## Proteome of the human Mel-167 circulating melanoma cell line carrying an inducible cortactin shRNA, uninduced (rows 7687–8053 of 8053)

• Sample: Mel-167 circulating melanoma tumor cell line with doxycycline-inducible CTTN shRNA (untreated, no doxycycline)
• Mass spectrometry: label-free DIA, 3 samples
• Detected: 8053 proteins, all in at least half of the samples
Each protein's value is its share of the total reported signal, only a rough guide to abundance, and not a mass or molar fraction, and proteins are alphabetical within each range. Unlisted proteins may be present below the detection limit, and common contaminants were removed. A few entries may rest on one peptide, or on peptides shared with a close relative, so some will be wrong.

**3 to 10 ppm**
• ANKRD49
• ANKS6
• ARPP19
• ARSA
• ATP1A3/ATP1A4
• C8orf82
• CDK17
• CLEC2B
• CLK2
• FRRS1
• JOSD2
• KIF1A
• KLHL8
• MCM8
• MERTK
• OSER1
• PABIR2
• PLEKHM1
• SAMD9L
• SCLT1
• SCNM1
• SEMA6A
• SIGMAR1
• SLC25A33
• SP4
• SPTBN4
• TICRR
• TRIM22
• UBXN2A
• USP12
• ZNF691

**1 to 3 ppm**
• AASDH
• ABCG2
• ACADSB
• ACBD7
• ADGRL1
• ADSS1
• AGA
• AHCYL2
• AJUBA
• AKIRIN2
• ALG13
• ANKRD12
• ANKRD13D
• ARFGEF3
• ARG2
• ARHGAP28
• ARHGAP42
• ARHGEF37
• ARHGEF39
• ASB1
• ATG14
• B4GALT3
• BBS2
• BRF2
• BTF3
• BTG3
• C14orf119
• C1orf159
• C1RL
• C2CD2
• C2CD2L
• C2orf49
• C2orf69
• C2orf76
• C9orf40
• CA5B
• CASD1
• CBFA2T2
• CBX2
• CBX6
• CCDC149
• CCDC85B
• CCDC87
• CCNQ
• CCNT2
• CCSER2
• CD40
• CDKN2D
• CENPK
• CENPQ
• CENPS
• CENPV
• CEP290
• CEP63
• CEP68
• CEP83
• CHKA
• CISD3
• CLGN
• CMTM7
• CNTN3
• COMMD7
• COP1
• COX14
• CPNE6
• CREB3L2/CREB3L1
• CREBBP
• CREM
• CSPP1
• CTH
• DDAH1
• DDHD1
• DENND10
• DGUOK
• DLGAP2
• DNAJC4
• DPH6
• DUSP6
• DUSP9
• DYRK1B
• EBAG9
• EEF1AKMT2
• EFNB2
• ELAPOR2
• ELOVL7
• ENOX1
• ENTPD7
• ENTREP1
• EPB41L1
• ERCC6
• EXOG
• FAM133A
• FAM13A
• FAM200C
• FAM234B
• FANCC
• FANCE
• FBRSL1
• FBXL2
• FBXL3
• FBXL7
• FDX2
• FEM1C
• FGFBP3
• FICD
• FMO4
• FOSL2
• FOXM1
• FOXO3B
• FRY
• GABPB2
• GAS1
• GEN1
• GPATCH2L
• GPC2
• GTDC1
• HAGHL
• HECA
• HLA-E
• HOOK1
• HSPB2
• HYI
• IFT20
• IFT57
• IGFBP7
• IL17RA
• ING5
• INPP5E
• IRF2
• IRX5
• JAK2
• JAM3
• KCMF1
• KDM4D
• KGD4
• KIAA0753
• KLHL1
• KMT5B
• LATS2
• LCORL
• LMTK3
• LPIN2
• LRCH2/LRCH1
• LRRC4B
• LSM11
• LTBP1/LTBP3
• LYSET
• LZTS2
• MAP4K5
• MAP6D1
• MARK4
• MAST3
• MCM9
• MCUR1
• MED28
• MED31
• MFSD12
• MIDN
• MIS18BP1
• MKNK2
• MOCS1
• MPHOSPH9
• MTCL1
• MTERF3
• MXI1
• MYNN
• NAA40
• NAB1
• NBEAL2
• NECTIN1
• NEMP2
• NFIL3
• NFKBIL1
• NIPAL2
• NLK
• NME3
• NR1D2
• NTHL1
• OPN3
• OSBPL6
• PCMTD1
• PCNX1
• PDZD11
• PGAP4
• PGGHG
• PHC1
• PHETA1
• PIGV
• PIK3R3
• PMS2P11
• POC1A
• POLL
• PPM1D
• PPP1R11
• PRR5
• PRSS12
• PSD3
• PTPN21
• PTPN3
• PYROXD1
• RAB40B/RAB40C
• RABL3
• RAPGEF4
• RASSF7
• RBAK
• RBM41
• RBM48
• REFSEQ:XP_001252647
• REV1
• RFNG
• RHBDD1
• RNF170
• RNF220
• RNF26
• RNF8
• RPAP2
• RSC1A1
• RTN1
• RTN3
• RUSC2
• RYBP
• S100A6
• SAPCD2
• SCAI
• SCAND1
• SCMH1
• SDCCAG8
• SDHAF1
• SEMA4C
• SETD1B
• SETDB2
• SGCB
• SGO1
• SHC3
• SHROOM1
• SHROOM3
• SHROOM4
• SLAIN1
• SLC22A5
• SLC25A21
• SLC35A3
• SLC35F2
• SLC35F5
• SLC35F6
• SLC38A9
• SLC52A2
• SMIM10L1
• SNAI2
• SNAPC3
• SNRNP25
• SNX15
• SNX24
• SORBS1
• SOX11
• SP2
• SPATA45
• SREK1IP1
• ST3GAL3
• STK40
• STXBP5L
• SYK
• TBKBP1
• TEP1
• TIPARP
• TMCC2
• TMCO6
• TMEM117
• TMEM120B
• TMEM184B
• TMEM192
• TMEM260
• TMEM41B
• TOPORS
• TP53
• TPGS1
• TPST2
• TRAF4
• TRERF1
• TSPAN7
• TUB
• TYW3
• UBIAD1
• UHMK1
• ULK1
• UNKL
• USP35
• VAMP4
• VWCE
• WNK4
• WSB2
• ZBTB14
• ZBTB37
• ZC3H3
• ZEB1
• ZFAT
• ZFP3
• ZFP90
• ZNF121
• ZNF16
• ZNF189
• ZNF219
• ZNF343/ZNF664/ZNF671
• ZNF484/ZNF175
• ZNF503
• ZNF597
• ZNF614
• ZNF655
• ZNF658
• ZNF696
• ZNF781
• ZNF808
• ZNF830
• ZNF84/ZNF71/RBAK
• ZNHIT1
• ZSCAN18
• ZSCAN20
• ZSCAN25
• ZSWIM1
• ZSWIM9

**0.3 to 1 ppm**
• AFF1
• ASCC1
• CGN
• ITPRIP
• MARCHF3
• MXRA7
• PHACTR2
• PLA2G12A
• PLA2G6
• PRODH
• RIN3
• RPGR
• S1PR2
• SMIM13
• ZBTB49
• ZNF264/ZNF12/ZNF16
• ZNF32